Homo sapiens SPATA33 (Spermatogenesis-associated protein 33)

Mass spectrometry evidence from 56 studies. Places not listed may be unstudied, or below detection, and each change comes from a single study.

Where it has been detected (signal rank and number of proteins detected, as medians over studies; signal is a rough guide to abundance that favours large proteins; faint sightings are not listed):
* ovarian tumor	no. 1300 of 8900 (1 study)
* sperm	no. 1600 of 5000 (5 studies, 820 to 2800)
* semen	no. 1100 of 1800 (1 study)
* testis	no. 2100 of 5700 (1 study)
* telencephalic organoids	no. 2300 of 5900 (1 study)
* EBC-1 cells	no. 3000 of 7100 (1 study)
* germinal vesicle oocytes	no. 3100 of 6000 (1 study)
* neurons	no. 3200 of 5800 (1 study)
* prostate cancer cells	no. 4300 of 9600 (1 study)
* cerebral cortex	no. 3500 of 6100 (2 studies, 2400 to 4600)
* T-REx-293 cells	no. 4300 of 8900 (1 study)
* double-positive cells	no. 3500 of 5800 (1 study)
* 2-cell embryo	no. 3800 of 6100 (1 study)
* neural stem cells	no. 4400 of 8400 (2 studies, 3500 to 5400)
* U2OS cells	no. 4800 of 9300 (2 studies, 2900 to 6700)
* LNCaP cells	no. 4800 of 8800 (1 study)
* induced pluripotent stem cells	no. 4700 of 8000 (3 studies, 4100 to 5100)
* neural progenitor cells	no. 4600 of 7300 (3 studies, 3600 to 5100)
* iPSC-derived midbrain progenitor cells	no. 4400 of 6700 (1 study)
* MCF-7 cells	no. 4700 of 7300 (2 studies, 4500 to 5000)
* HEK293 cells	no. 5200 of 7700 (1 study)
* Jurkat cells	no. 5500 of 8300 (2 studies, 4700 to 6400)
* iPSC-derived cardiomyocytes	no. 6800 of 11000 (1 study)

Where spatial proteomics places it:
* cytosol	HEK293 cells

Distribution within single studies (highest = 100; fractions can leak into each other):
* MCF7 cells 100, LCC2 cells 98, HCC70 cells 70, HCC1937 cells 68, down to SK-BR-3 cells 43
* T47D cells 100, MCF7 cells 94, CAL-51 cells 76, HCC1143 cells 71, down to SUM149PT cells 32
* CCRF-HSB-2 cells 100, KARPAS-45 cells 94, 380 cells 91, COG-LL-317 cells 83, down to MN-60 cells 39

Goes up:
* 10-week cortical organoids differentiated from human induced pluripotent stem cells vs human induced pluripotent stem cells (UCLiOO017-A-1 line); cortical organoids (IDMA medium) vs undifferentiated iPSCs: 1.7x (n=3)
* embryoid bodies differentiated from human hi12 iPSCs vs human hi12 induced pluripotent stem cells; embryoid bodies vs iPSCs: 1.5x (n=3)
* human HCC827 lung adenocarcinoma cells; gefitinib-resistant HCC827/GR vs parental HCC827: 2.1x (n=3)
* human HEK293T cells; chronic heat stress 39 °C for 4 days vs 37 °C, Hsp90α knockout: 3.1x (n=3)
* human HMC3 microglial cells; narciclasine (24 h) vs DMSO: 1.9x (n=3)
* human hiPSC-derived Ngn2-induced neurons vs human hiPSCs; Ngn2-induced neurons (18 days) vs hiPSCs: 2.2x (n=2)
* H9 human embryonic stem cells differentiating into induced neurons by NGN2 induction; day 4 vs day 0 of neuronal differentiation: 1.4x (n=2)
* H9 human embryonic stem cells differentiating into induced neurons by NGN2 induction; day 6 vs day 0 of neuronal differentiation: 2x (n=2)
* H9 human embryonic stem cells differentiating into induced neurons by NGN2 induction; day 8 vs day 0 of neuronal differentiation: 1.4x (n=2)
* H9 human embryonic stem cells differentiating into induced neurons by NGN2 induction; day 12 vs day 0 of neuronal differentiation: 1.8x (n=2)
* human iPSC-derived cells carrying doxycycline-inducible NGN2, cultured feeder-free; day 14 of neuronal induction vs undifferentiated iPSCs: 2.3x (n=3)
* human induced pluripotent stem cells 201B7 vs human dermal fibroblasts HDF1388 in culture; iPSC 201B7 vs parental dermal fibroblasts: 3.5x (n=3)
* early-stage non-small cell lung cancer tumours; large cell neuroendocrine carcinoma vs adenocarcinoma: 2.7x (n=10)
* human OCI-Ly18 diffuse large B cell lymphoma cells; DOT1L inhibitor plus EZH2 inhibitor vs DMSO: 1.6x (n=4)
* human SEM B-cell acute lymphoblastic leukemia cells carrying an auxin-inducible degron on CTCF; CTCF degradation by IAA (48 h) vs untreated: 1.8x (n=3)
* human SH-SY5Y neuroblastoma cells; differentiated vs undifferentiated, wild type: 1.9x (n=3)

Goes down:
* human HCT-116 colon cancer cells; CB039 (24 h) vs DMSO: 1.9x (n=4)
* human HEK293T cells; MG132 vs DMSO in cysteine-free medium: 1.5x (n=4)
* proliferative early-passage human IMR90 lung fibroblasts; serum starvation (0.01% FBS, 1 day) vs complete medium: 1.8x (n=3)
* day-12 induced neurons derived from human H9 embryonic stem cells; ATG12 knockout vs wild type: 1.4x (n=3)
* human KOLF2.1J iPSCs differentiated into neurons in culture; day 7 of neuronal differentiation vs undifferentiated iPSCs: 2.4x (n=5)
* human iPSC-derived (KOLF2.1J) neurons differentiated for 21 days; HSV-1 (MOI 1, 5 days) vs mock infection: 1.7x (n=3)
* human Ff-I01 iPSCs differentiated into hepatocyte-like cells in 2D culture; day 7 of differentiation vs day 0 iPSCs: 2.1x (n=3)
* human Ff-I01 iPSCs differentiated into hepatocyte-like cells in 2D culture; day 21 of differentiation vs day 0 iPSCs: 2.5x (n=3)
* human NCI-H660 cells; compound T (48 h) vs DMSO: 2.2x (n=3)
* human PaTu-8902 pancreatic cancer cells; 5 uM brequinar (7 days) vs DMSO: 1.9x (n=3)
* human PC3 prostate cancer cells vs human RWPE-1 benign prostate epithelial cells; PC3 prostate cancer cells vs benign RWPE-1 cells, both in MEM: 2.4x (n=3)
* human PSN1 pancreatic cancer cells; JNJ-64619178 plus indisulam (96 h) vs DMSO: 1.8x (n=8)
* human SK-N-BE2 neuroblastoma cells; VZV infection (22 h) vs uninfected: quantified only in uninfected (n=4)
* intact dorsal forebrain-enriched telencephalic organoids grown from human H9 embryonic stem cells; day 60 vs day 40: 1.3x (n=3)
* human naive pluripotent stem cells differentiated in 2D culture toward trophectoderm; 2% DMSO vs N2B27 medium without DMSO: 1.7x

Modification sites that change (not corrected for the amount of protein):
* S35 phosphorylation (Q96N06): human RPE-1 retinal pigment epithelial cells; DYRK1A(WT)-SFB overexpression vs parental: 1.5x lower (n=4)
* S35 phosphorylation (Q96N06): human RPE-1 retinal pigment epithelial cells; kinase-dead DYRK1A(K188R)-SFB vs wild-type DYRK1A-SFB overexpression: 1.4x higher (n=4)
* S94 phosphorylation (Q96N06): human cardiac myocytes (HCM) in culture; 10% serum (10 min) vs untreated: 2.4x lower (n=4)
* S94 phosphorylation (Q96N06): human HaCaT cells; 10% serum (10 min) vs untreated: 1.5x lower (n=4)
* S94 phosphorylation (Q96N06): human OVCAR5 ovarian cancer cells; cisplatin for 24 h vs untreated, V5 control cells: 2x higher (n=4)
* S94 phosphorylation (Q96N06): human OVCAR5 ovarian cancer cells; cisplatin for 24 h vs untreated, V5-CT45 cells: 2x higher (n=4)